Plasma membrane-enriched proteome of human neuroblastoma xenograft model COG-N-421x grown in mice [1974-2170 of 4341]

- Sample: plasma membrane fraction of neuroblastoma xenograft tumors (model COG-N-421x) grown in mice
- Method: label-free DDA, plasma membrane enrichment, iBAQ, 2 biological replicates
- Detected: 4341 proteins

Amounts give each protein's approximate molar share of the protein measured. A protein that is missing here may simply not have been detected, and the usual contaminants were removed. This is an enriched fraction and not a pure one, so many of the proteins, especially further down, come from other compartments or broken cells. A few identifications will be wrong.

{"Gene": "PSME2", "Protein name": "Proteasome activator complex subunit 2", "Amount (ppm)": 25, "Seen in": "2/2"}
{"Gene": "GPAT4", "Protein name": "Glycerol-3-phosphate acyltransferase 4", "Amount (ppm)": 25, "Seen in": "2/2"}
{"Gene": "CARHSP1", "Protein name": "Calcium-regulated heat-stable protein 1", "Amount (ppm)": 25, "Seen in": "2/2"}
{"Gene": "INSR", "Protein name": "Insulin receptor", "Amount (ppm)": 25, "Seen in": "2/2"}
{"Gene": "ERGIC2", "Protein name": "Endoplasmic reticulum-Golgi intermediate compartment protein 2", "Amount (ppm)": 25, "Seen in": "2/2"}
{"Gene": "C19orf25", "Protein name": "UPF0449 protein C19orf25", "Amount (ppm)": 25, "Seen in": "2/2"}
{"Gene": "ALDH16A1", "Protein name": "Aldehyde dehydrogenase family 16 member A1", "Amount (ppm)": 25, "Seen in": "2/2"}
{"Gene": "CANT1", "Protein name": "Soluble calcium-activated nucleotidase 1", "Amount (ppm)": 25, "Seen in": "2/2"}
{"Gene": "SCAMP4", "Protein name": "Secretory carrier-associated membrane protein 4", "Amount (ppm)": 25, "Seen in": "1/2"}
{"Gene": "CD44", "Protein name": "CD44 antigen", "Amount (ppm)": 25, "Seen in": "2/2"}
{"Gene": "HIKESHI", "Protein name": "Protein Hikeshi", "Amount (ppm)": 25, "Seen in": "1/2"}
{"Gene": "SFXN3", "Protein name": "Sideroflexin-3", "Amount (ppm)": 25, "Seen in": "2/2"}
{"Gene": "DES", "Protein name": "Desmin", "Amount (ppm)": 25, "Seen in": "2/2"}
{"Gene": "KLC4", "Protein name": "Kinesin light chain 4", "Amount (ppm)": 25, "Seen in": "1/2"}
{"Gene": "MOB4", "Protein name": "MOB-like protein phocein", "Amount (ppm)": 25, "Seen in": "2/2"}
{"Gene": "PEX14", "Protein name": "Peroxisomal membrane protein PEX14", "Amount (ppm)": 25, "Seen in": "2/2"}
{"Gene": "SMARCAD1", "Protein name": "SWI/SNF-related matrix-associated actin-dependent regulator of chromatin subfamily A containing DEAD/H box 1", "Amount (ppm)": 25, "Seen in": "2/2"}
{"Gene": "LPGAT1", "Protein name": "Acyl-CoA:lysophosphatidylglycerol acyltransferase 1", "Amount (ppm)": 25, "Seen in": "2/2"}
{"Gene": "DBI", "Protein name": "Acyl-CoA-binding protein", "Amount (ppm)": 25, "Seen in": "1/2"}
{"Gene": "NCKAP1", "Protein name": "Nck-associated protein 1", "Amount (ppm)": 25, "Seen in": "2/2"}
{"Gene": "CAMK4", "Protein name": "Calcium/calmodulin-dependent protein kinase type IV", "Amount (ppm)": 25, "Seen in": "2/2"}
{"Gene": "MPST", "Protein name": "3-mercaptopyruvate sulfurtransferase", "Amount (ppm)": 25, "Seen in": "2/2"}
{"Gene": "PRCP", "Protein name": "Lysosomal Pro-X carboxypeptidase", "Amount (ppm)": 25, "Seen in": "2/2"}
{"Gene": "NAMPT", "Protein name": "Nicotinamide phosphoribosyltransferase", "Amount (ppm)": 25, "Seen in": "2/2"}
{"Gene": "UBE2T", "Protein name": "Ubiquitin-conjugating enzyme E2 T", "Amount (ppm)": 25, "Seen in": "2/2"}
{"Gene": "TMEM41A", "Protein name": "Transmembrane protein 41A", "Amount (ppm)": 25, "Seen in": "2/2"}
{"Gene": "GIT1", "Protein name": "ARF GTPase-activating protein GIT1", "Amount (ppm)": 25, "Seen in": "2/2"}
{"Gene": "DERL1", "Protein name": "Derlin-1", "Amount (ppm)": 25, "Seen in": "2/2"}
{"Gene": "CLCN6", "Protein name": "H(+)/Cl(-) exchange transporter 6", "Amount (ppm)": 25, "Seen in": "2/2"}
{"Gene": "NME3", "Protein name": "Nucleoside diphosphate kinase 3", "Amount (ppm)": 25, "Seen in": "2/2"}
{"Gene": "PTDSS1", "Protein name": "Phosphatidylserine synthase 1", "Amount (ppm)": 25, "Seen in": "2/2"}
{"Gene": "CD63", "Protein name": "CD63 antigen", "Amount (ppm)": 25, "Seen in": "1/2"}
{"Gene": "ATP6V0A2", "Protein name": "V-type proton ATPase 116 kDa subunit a 2", "Amount (ppm)": 25, "Seen in": "2/2"}
{"Gene": "GPC4", "Protein name": "Glypican-4", "Amount (ppm)": 25, "Seen in": "2/2"}
{"Gene": "RPL7L1", "Protein name": "Ribosomal protein uL30-like", "Amount (ppm)": 25, "Seen in": "2/2"}
{"Gene": "ARMCX1", "Protein name": "Armadillo repeat-containing X-linked protein 1", "Amount (ppm)": 25, "Seen in": "2/2"}
{"Gene": "B4GALT4", "Protein name": "Beta-1,4-galactosyltransferase 4", "Amount (ppm)": 24, "Seen in": "2/2"}
{"Gene": "ALG9", "Protein name": "Alpha-1,2-mannosyltransferase ALG9", "Amount (ppm)": 24, "Seen in": "2/2"}
{"Gene": "PRKAA1", "Protein name": "5'-AMP-activated protein kinase catalytic subunit alpha-1", "Amount (ppm)": 24, "Seen in": "2/2"}
{"Gene": "RAB24", "Protein name": "Ras-related protein Rab-24", "Amount (ppm)": 24, "Seen in": "2/2"}
{"Gene": "FBLL1", "Protein name": "RNA 2'-O-methyltransferase FBLL1", "Amount (ppm)": 24, "Seen in": "2/2"}
{"Gene": "DPP7", "Protein name": "Dipeptidyl peptidase 2", "Amount (ppm)": 24, "Seen in": "2/2"}
{"Gene": "FGB", "Protein name": "Fibrinogen beta chain", "Amount (ppm)": 24, "Seen in": "2/2"}
{"Gene": "ESYT2", "Protein name": "Extended synaptotagmin-2", "Amount (ppm)": 24, "Seen in": "2/2"}
{"Gene": "EMC10", "Protein name": "ER membrane protein complex subunit 10", "Amount (ppm)": 24, "Seen in": "2/2"}
{"Gene": "MRPL49", "Protein name": "Large ribosomal subunit protein mL49", "Amount (ppm)": 24, "Seen in": "2/2"}
{"Gene": "SEC16A", "Protein name": "Protein transport protein Sec16A", "Amount (ppm)": 24, "Seen in": "2/2"}
{"Gene": "NUP58", "Protein name": "Nucleoporin p58/p45", "Amount (ppm)": 24, "Seen in": "2/2"}
{"Gene": "SNX27", "Protein name": "Sorting nexin-27", "Amount (ppm)": 24, "Seen in": "2/2"}
{"Gene": "FABP3", "Protein name": "Fatty acid-binding protein, heart", "Amount (ppm)": 24, "Seen in": "1/2"}
{"Gene": "PRKAB1", "Protein name": "5'-AMP-activated protein kinase subunit beta-1", "Amount (ppm)": 24, "Seen in": "2/2"}
{"Gene": "LRRC4B", "Protein name": "Leucine-rich repeat-containing protein 4B", "Amount (ppm)": 24, "Seen in": "2/2"}
{"Gene": "SQSTM1", "Protein name": "Sequestosome-1", "Amount (ppm)": 24, "Seen in": "2/2"}
{"Gene": "NFXL1", "Protein name": "NF-X1-type zinc finger protein NFXL1", "Amount (ppm)": 24, "Seen in": "2/2"}
{"Gene": "DHODH", "Protein name": "Dihydroorotate dehydrogenase (quinone), mitochondrial", "Amount (ppm)": 24, "Seen in": "2/2"}
{"Gene": "AHCYL1", "Protein name": "S-adenosylhomocysteine hydrolase-like protein 1", "Amount (ppm)": 24, "Seen in": "2/2"}
{"Gene": "DCX", "Protein name": "Neuronal migration protein doublecortin", "Amount (ppm)": 24, "Seen in": "2/2"}
{"Gene": "POGLUT2", "Protein name": "Protein O-glucosyltransferase 2", "Amount (ppm)": 24, "Seen in": "2/2"}
{"Gene": "TMEM127", "Protein name": "Transmembrane protein 127", "Amount (ppm)": 24, "Seen in": "2/2"}
{"Gene": "GCFC2", "Protein name": "Intron Large complex component GCFC2", "Amount (ppm)": 24, "Seen in": "1/2"}
{"Gene": "WDR12", "Protein name": "Ribosome biogenesis protein WDR12", "Amount (ppm)": 24, "Seen in": "2/2"}
{"Gene": "CLTB", "Protein name": "Clathrin light chain B", "Amount (ppm)": 24, "Seen in": "1/2"}
{"Gene": "TRAPPC1", "Protein name": "Trafficking protein particle complex subunit 1", "Amount (ppm)": 24, "Seen in": "2/2"}
{"Gene": "SLC35A2", "Protein name": "UDP-galactose translocator", "Amount (ppm)": 24, "Seen in": "2/2"}
{"Gene": "PTBP2", "Protein name": "Polypyrimidine tract-binding protein 2", "Amount (ppm)": 24, "Seen in": "2/2"}
{"Gene": "ARMCX3", "Protein name": "Armadillo repeat-containing X-linked protein 3", "Amount (ppm)": 24, "Seen in": "2/2"}
{"Gene": "SEC23B", "Protein name": "Protein transport protein Sec23B", "Amount (ppm)": 24, "Seen in": "2/2"}
{"Gene": "HNRNPF", "Protein name": "Heterogeneous nuclear ribonucleoprotein F", "Amount (ppm)": 24, "Seen in": "2/2"}
{"Gene": "RCC1", "Protein name": "Regulator of chromosome condensation", "Amount (ppm)": 23, "Seen in": "2/2"}
{"Gene": "SUPT16H", "Protein name": "FACT complex subunit SPT16", "Amount (ppm)": 23, "Seen in": "2/2"}
{"Gene": "MTCH1", "Protein name": "Mitochondrial carrier homolog 1", "Amount (ppm)": 23, "Seen in": "2/2"}
{"Gene": "LSM8", "Protein name": "U6 snRNA-associated Sm-like protein LSm8", "Amount (ppm)": 23, "Seen in": "2/2"}
{"Gene": "EIF4B", "Protein name": "Eukaryotic translation initiation factor 4B", "Amount (ppm)": 23, "Seen in": "2/2"}
{"Gene": "SLC22A17", "Protein name": "Solute carrier family 22 member 17", "Amount (ppm)": 23, "Seen in": "2/2"}
{"Gene": "ZFPL1", "Protein name": "Zinc finger protein-like 1", "Amount (ppm)": 23, "Seen in": "2/2"}
{"Gene": "COMMD4", "Protein name": "COMM domain-containing protein 4", "Amount (ppm)": 23, "Seen in": "2/2"}
{"Gene": "LYPLA1", "Protein name": "Acyl-protein thioesterase 1", "Amount (ppm)": 23, "Seen in": "2/2"}
{"Gene": "SNAPIN", "Protein name": "SNARE-associated protein Snapin", "Amount (ppm)": 23, "Seen in": "2/2"}
{"Gene": "VCL", "Protein name": "Vinculin", "Amount (ppm)": 23, "Seen in": "2/2"}
{"Gene": "POLR2I", "Protein name": "DNA-directed RNA polymerase II subunit RPB9", "Amount (ppm)": 23, "Seen in": "2/2"}
{"Gene": "PGM1", "Protein name": "Phosphoglucomutase-1", "Amount (ppm)": 23, "Seen in": "2/2"}
{"Gene": "PRPS2", "Protein name": "Ribose-phosphate pyrophosphokinase 2", "Amount (ppm)": 23, "Seen in": "2/2"}
{"Gene": "LRRC8C", "Protein name": "Volume-regulated anion channel subunit LRRC8C", "Amount (ppm)": 23, "Seen in": "2/2"}
{"Gene": "POFUT1", "Protein name": "GDP-fucose protein O-fucosyltransferase 1", "Amount (ppm)": 23, "Seen in": "2/2"}
{"Gene": "PRPSAP1", "Protein name": "Phosphoribosyl pyrophosphate synthase-associated protein 1", "Amount (ppm)": 23, "Seen in": "2/2"}
{"Gene": "SF3A1", "Protein name": "Splicing factor 3A subunit 1", "Amount (ppm)": 23, "Seen in": "2/2"}
{"Gene": "FARSB", "Protein name": "Phenylalanine--tRNA ligase beta subunit", "Amount (ppm)": 23, "Seen in": "2/2"}
{"Gene": "DNAJC7", "Protein name": "DnaJ homolog subfamily C member 7", "Amount (ppm)": 23, "Seen in": "2/2"}
{"Gene": "UXS1", "Protein name": "UDP-glucuronic acid decarboxylase 1", "Amount (ppm)": 23, "Seen in": "2/2"}
{"Gene": "SYPL1", "Protein name": "Synaptophysin-like protein 1", "Amount (ppm)": 23, "Seen in": "2/2"}
{"Gene": "SNRPD2", "Protein name": "Small nuclear ribonucleoprotein Sm D2", "Amount (ppm)": 23, "Seen in": "1/2"}
{"Gene": "DOCK7", "Protein name": "Dedicator of cytokinesis protein 7", "Amount (ppm)": 23, "Seen in": "2/2"}
{"Gene": "HYPK", "Protein name": "Huntingtin-interacting protein K", "Amount (ppm)": 23, "Seen in": "2/2"}
{"Gene": "MAP2K6", "Protein name": "Dual specificity mitogen-activated protein kinase kinase 6", "Amount (ppm)": 23, "Seen in": "2/2"}
{"Gene": "POLR1C", "Protein name": "DNA-directed RNA polymerases I and III subunit RPAC1", "Amount (ppm)": 23, "Seen in": "2/2"}
{"Gene": "GRID1", "Protein name": "Glutamate receptor ionotropic, delta-1", "Amount (ppm)": 23, "Seen in": "2/2"}
{"Gene": "CDKAL1", "Protein name": "Threonylcarbamoyladenosine tRNA methylthiotransferase", "Amount (ppm)": 23, "Seen in": "2/2"}
{"Gene": "GLA", "Protein name": "Alpha-galactosidase A", "Amount (ppm)": 23, "Seen in": "2/2"}
{"Gene": "PRKACA", "Protein name": "cAMP-dependent protein kinase catalytic subunit alpha", "Amount (ppm)": 23, "Seen in": "2/2"}
{"Gene": "NCBP1", "Protein name": "Nuclear cap-binding protein subunit 1", "Amount (ppm)": 23, "Seen in": "2/2"}
{"Gene": "NPTN", "Protein name": "Neuroplastin", "Amount (ppm)": 23, "Seen in": "2/2"}
{"Gene": "TMEM94", "Protein name": "Transmembrane protein 94", "Amount (ppm)": 23, "Seen in": "2/2"}
{"Gene": "SEH1L", "Protein name": "Nucleoporin SEH1", "Amount (ppm)": 23, "Seen in": "2/2"}
{"Gene": "EIF3J", "Protein name": "Eukaryotic translation initiation factor 3 subunit J", "Amount (ppm)": 22, "Seen in": "2/2"}
{"Gene": "EIF5", "Protein name": "Eukaryotic translation initiation factor 5", "Amount (ppm)": 22, "Seen in": "2/2"}
{"Gene": "LMNB2", "Protein name": "Lamin-B2", "Amount (ppm)": 22, "Seen in": "2/2"}
{"Gene": "SOAT1", "Protein name": "Sterol O-acyltransferase 1", "Amount (ppm)": 22, "Seen in": "2/2"}
{"Gene": "COPS2", "Protein name": "COP9 signalosome complex subunit 2", "Amount (ppm)": 22, "Seen in": "2/2"}
{"Gene": "IARS2", "Protein name": "Isoleucine--tRNA ligase, mitochondrial", "Amount (ppm)": 22, "Seen in": "2/2"}
{"Gene": "LRRC8D", "Protein name": "Volume-regulated anion channel subunit LRRC8D", "Amount (ppm)": 22, "Seen in": "2/2"}
{"Gene": "PPM1B", "Protein name": "Protein phosphatase 1B", "Amount (ppm)": 22, "Seen in": "2/2"}
{"Gene": "COMMD3", "Protein name": "COMM domain-containing protein 3", "Amount (ppm)": 22, "Seen in": "2/2"}
{"Gene": "SRI", "Protein name": "Sorcin", "Amount (ppm)": 22, "Seen in": "1/2"}
{"Gene": "ATG3", "Protein name": "Ubiquitin-like-conjugating enzyme ATG3", "Amount (ppm)": 22, "Seen in": "2/2"}
{"Gene": "B3GALNT1", "Protein name": "UDP-GalNAc:beta-1,3-N-acetylgalactosaminyltransferase 1", "Amount (ppm)": 22, "Seen in": "2/2"}
{"Gene": "DCAF1", "Protein name": "DDB1- and CUL4-associated factor 1", "Amount (ppm)": 22, "Seen in": "2/2"}
{"Gene": "GCN1", "Protein name": "Stalled ribosome sensor GCN1", "Amount (ppm)": 22, "Seen in": "2/2"}
{"Gene": "SRSF4", "Protein name": "Serine/arginine-rich splicing factor 4", "Amount (ppm)": 22, "Seen in": "2/2"}
{"Gene": "GSN", "Protein name": "Gelsolin", "Amount (ppm)": 22, "Seen in": "2/2"}
{"Gene": "ATP6V0D2", "Protein name": "V-type proton ATPase subunit d 2", "Amount (ppm)": 22, "Seen in": "2/2"}
{"Gene": "GLB1L2", "Protein name": "Beta-galactosidase-1-like protein 2", "Amount (ppm)": 22, "Seen in": "2/2"}
{"Gene": "ALG8", "Protein name": "Dolichyl pyrophosphate Glc1Man9GlcNAc2 alpha-1,3-glucosyltransferase", "Amount (ppm)": 22, "Seen in": "1/2"}
{"Gene": "CAPN2", "Protein name": "Calpain-2 catalytic subunit", "Amount (ppm)": 22, "Seen in": "2/2"}
{"Gene": "DDX18", "Protein name": "ATP-dependent RNA helicase DDX18", "Amount (ppm)": 22, "Seen in": "2/2"}
{"Gene": "DCTN4", "Protein name": "Dynactin subunit 4", "Amount (ppm)": 22, "Seen in": "2/2"}
{"Gene": "UNC5C", "Protein name": "Netrin receptor UNC5C", "Amount (ppm)": 22, "Seen in": "2/2"}
{"Gene": "TPM2", "Protein name": "Tropomyosin beta chain", "Amount (ppm)": 22, "Seen in": "2/2"}
{"Gene": "RAB3GAP2", "Protein name": "Rab3 GTPase-activating protein non-catalytic subunit", "Amount (ppm)": 22, "Seen in": "2/2"}
{"Gene": "EFNA5", "Protein name": "Ephrin-A5", "Amount (ppm)": 22, "Seen in": "1/2"}
{"Gene": "GMPPB", "Protein name": "Mannose-1-phosphate guanylyltransferase catalytic subunit beta", "Amount (ppm)": 22, "Seen in": "1/2"}
{"Gene": "GPR22", "Protein name": "G-protein coupled receptor 22", "Amount (ppm)": 22, "Seen in": "2/2"}
{"Gene": "XRN2", "Protein name": "5'-3' exoribonuclease 2", "Amount (ppm)": 22, "Seen in": "2/2"}
{"Gene": "RNH1", "Protein name": "Ribonuclease inhibitor", "Amount (ppm)": 22, "Seen in": "2/2"}
{"Gene": "MAPRE2", "Protein name": "Microtubule-associated protein RP/EB family member 2", "Amount (ppm)": 22, "Seen in": "2/2"}
{"Gene": "RFC5", "Protein name": "Replication factor C subunit 5", "Amount (ppm)": 21, "Seen in": "2/2"}
{"Gene": "CNTN2", "Protein name": "Contactin-2", "Amount (ppm)": 21, "Seen in": "2/2"}
{"Gene": "SLC39A11", "Protein name": "Zinc transporter ZIP11", "Amount (ppm)": 21, "Seen in": "1/2"}
{"Gene": "FKBP9", "Protein name": "Peptidyl-prolyl cis-trans isomerase FKBP9", "Amount (ppm)": 21, "Seen in": "2/2"}
{"Gene": "EIF4E", "Protein name": "Eukaryotic translation initiation factor 4E", "Amount (ppm)": 21, "Seen in": "2/2"}
{"Gene": "BNIP1", "Protein name": "Vesicle transport protein SEC20", "Amount (ppm)": 21, "Seen in": "2/2"}
{"Gene": "LAMP2", "Protein name": "Lysosome-associated membrane glycoprotein 2", "Amount (ppm)": 21, "Seen in": "2/2"}
{"Gene": "ACACA", "Protein name": "Acetyl-CoA carboxylase 1", "Amount (ppm)": 21, "Seen in": "2/2"}
{"Gene": "LUC7L", "Protein name": "Putative RNA-binding protein Luc7-like 1", "Amount (ppm)": 21, "Seen in": "2/2"}
{"Gene": "LGMN", "Protein name": "Legumain", "Amount (ppm)": 21, "Seen in": "2/2"}
{"Gene": "GLOD4", "Protein name": "Glyoxalase domain-containing protein 4", "Amount (ppm)": 21, "Seen in": "2/2"}
{"Gene": "PCBD1", "Protein name": "Pterin-4-alpha-carbinolamine dehydratase", "Amount (ppm)": 21, "Seen in": "2/2"}
{"Gene": "SH3GLB2", "Protein name": "Endophilin-B2", "Amount (ppm)": 21, "Seen in": "2/2"}
{"Gene": "BPGM", "Protein name": "Bisphosphoglycerate mutase", "Amount (ppm)": 21, "Seen in": "2/2"}
{"Gene": "COA1", "Protein name": "Cytochrome c oxidase assembly factor 1 homolog", "Amount (ppm)": 21, "Seen in": "2/2"}
{"Gene": "UBE2Z", "Protein name": "Ubiquitin-conjugating enzyme E2 Z", "Amount (ppm)": 21, "Seen in": "2/2"}
{"Gene": "ARL6IP4", "Protein name": "ADP-ribosylation factor-like protein 6-interacting protein 4", "Amount (ppm)": 21, "Seen in": "2/2"}
{"Gene": "ITGA2B", "Protein name": "Integrin alpha-IIb", "Amount (ppm)": 21, "Seen in": "2/2"}
{"Gene": "COX6C", "Protein name": "Cytochrome c oxidase subunit 6C", "Amount (ppm)": 21, "Seen in": "1/2"}
{"Gene": "MRPL4", "Protein name": "Large ribosomal subunit protein uL4m", "Amount (ppm)": 21, "Seen in": "2/2"}
{"Gene": "PSME3IP1", "Protein name": "PSME3-interacting protein", "Amount (ppm)": 21, "Seen in": "2/2"}
{"Gene": "SCARB1", "Protein name": "Scavenger receptor class B member 1", "Amount (ppm)": 21, "Seen in": "1/2"}
{"Gene": "NPM3", "Protein name": "Nucleoplasmin-3", "Amount (ppm)": 21, "Seen in": "2/2"}
{"Gene": "SAFB", "Protein name": "Scaffold attachment factor B1", "Amount (ppm)": 21, "Seen in": "2/2"}
{"Gene": "GSK3B", "Protein name": "Glycogen synthase kinase-3 beta", "Amount (ppm)": 21, "Seen in": "2/2"}
{"Gene": "MRPS6", "Protein name": "Small ribosomal subunit protein bS6m", "Amount (ppm)": 21, "Seen in": "1/2"}
{"Gene": "GOLGA5", "Protein name": "Golgin subfamily A member 5", "Amount (ppm)": 21, "Seen in": "2/2"}
{"Gene": "NUP210", "Protein name": "Nuclear pore membrane glycoprotein 210", "Amount (ppm)": 21, "Seen in": "2/2"}
{"Gene": "NELL2", "Protein name": "Protein kinase C-binding protein NELL2", "Amount (ppm)": 21, "Seen in": "2/2"}
{"Gene": "VIPAS39", "Protein name": "Spermatogenesis-defective protein 39 homolog", "Amount (ppm)": 21, "Seen in": "1/2"}
{"Gene": "CCDC90B", "Protein name": "Coiled-coil domain-containing protein 90B, mitochondrial", "Amount (ppm)": 21, "Seen in": "2/2"}
{"Gene": "TMEM68", "Protein name": "DGAT1/2-independent enzyme synthesizing storage lipids", "Amount (ppm)": 21, "Seen in": "2/2"}
{"Gene": "TMEM65", "Protein name": "Transmembrane protein 65", "Amount (ppm)": 21, "Seen in": "1/2"}
{"Gene": "FAM136A", "Protein name": "Protein FAM136A", "Amount (ppm)": 21, "Seen in": "1/2"}
{"Gene": "COMMD1", "Protein name": "COMM domain-containing protein 1", "Amount (ppm)": 21, "Seen in": "2/2"}
{"Gene": "NDUFV3", "Protein name": "NADH dehydrogenase [ubiquinone] flavoprotein 3, mitochondrial", "Amount (ppm)": 21, "Seen in": "1/2"}
{"Gene": "RRM1", "Protein name": "Ribonucleoside-diphosphate reductase large subunit", "Amount (ppm)": 21, "Seen in": "2/2"}
{"Gene": "MBOAT2", "Protein name": "Membrane-bound glycerophospholipid O-acyltransferase 2", "Amount (ppm)": 21, "Seen in": "2/2"}
{"Gene": "METTL9", "Protein name": "Protein-L-histidine N-pros-methyltransferase", "Amount (ppm)": 20, "Seen in": "2/2"}
{"Gene": "LSM1", "Protein name": "U6 snRNA-associated Sm-like protein LSm1", "Amount (ppm)": 20, "Seen in": "2/2"}
{"Gene": "FAAH", "Protein name": "Fatty-acid amide hydrolase 1", "Amount (ppm)": 20, "Seen in": "2/2"}
{"Gene": "AHNAK", "Protein name": "Neuroblast differentiation-associated protein AHNAK", "Amount (ppm)": 20, "Seen in": "2/2"}
{"Gene": "SF3A3", "Protein name": "Splicing factor 3A subunit 3", "Amount (ppm)": 20, "Seen in": "2/2"}
{"Gene": "FAHD1", "Protein name": "Oxaloacetate tautomerase FAHD1, mitochondrial", "Amount (ppm)": 20, "Seen in": "2/2"}
{"Gene": "CLDND1", "Protein name": "Claudin domain-containing protein 1", "Amount (ppm)": 20, "Seen in": "2/2"}
{"Gene": "CYFIP1", "Protein name": "Cytoplasmic FMR1-interacting protein 1", "Amount (ppm)": 20, "Seen in": "2/2"}
{"Gene": "MFAP2", "Protein name": "Microfibrillar-associated protein 2", "Amount (ppm)": 20, "Seen in": "1/2"}
{"Gene": "NCS1", "Protein name": "Neuronal calcium sensor 1", "Amount (ppm)": 20, "Seen in": "2/2"}
{"Gene": "KHSRP", "Protein name": "Far upstream element-binding protein 2", "Amount (ppm)": 20, "Seen in": "2/2"}
{"Gene": "CLCN5", "Protein name": "H(+)/Cl(-) exchange transporter 5", "Amount (ppm)": 20, "Seen in": "2/2"}
{"Gene": "AGO2", "Protein name": "Protein argonaute-2", "Amount (ppm)": 20, "Seen in": "1/2"}
{"Gene": "PTPRF", "Protein name": "Receptor-type tyrosine-protein phosphatase F", "Amount (ppm)": 20, "Seen in": "2/2"}
{"Gene": "MRPL11", "Protein name": "Large ribosomal subunit protein uL11m", "Amount (ppm)": 20, "Seen in": "2/2"}
{"Gene": "EIF4G2", "Protein name": "Eukaryotic translation initiation factor 4 gamma 2", "Amount (ppm)": 20, "Seen in": "2/2"}
{"Gene": "MAP2K1", "Protein name": "Dual specificity mitogen-activated protein kinase kinase 1", "Amount (ppm)": 20, "Seen in": "2/2"}
{"Gene": "GORASP2", "Protein name": "Golgi reassembly-stacking protein 2", "Amount (ppm)": 20, "Seen in": "2/2"}
{"Gene": "IMPA1", "Protein name": "Inositol monophosphatase 1", "Amount (ppm)": 20, "Seen in": "2/2"}
{"Gene": "APRT", "Protein name": "Adenine phosphoribosyltransferase", "Amount (ppm)": 20, "Seen in": "2/2"}
{"Gene": "MGRN1", "Protein name": "E3 ubiquitin-protein ligase MGRN1", "Amount (ppm)": 20, "Seen in": "2/2"}
{"Gene": "RAB27B", "Protein name": "Ras-related protein Rab-27B", "Amount (ppm)": 20, "Seen in": "2/2"}
{"Gene": "UBE2V2", "Protein name": "Ubiquitin-conjugating enzyme E2 variant 2", "Amount (ppm)": 20, "Seen in": "2/2"}
{"Gene": "USE1", "Protein name": "Vesicle transport protein USE1", "Amount (ppm)": 20, "Seen in": "2/2"}
{"Gene": "RCE1", "Protein name": "CAAX prenyl protease 2", "Amount (ppm)": 20, "Seen in": "2/2"}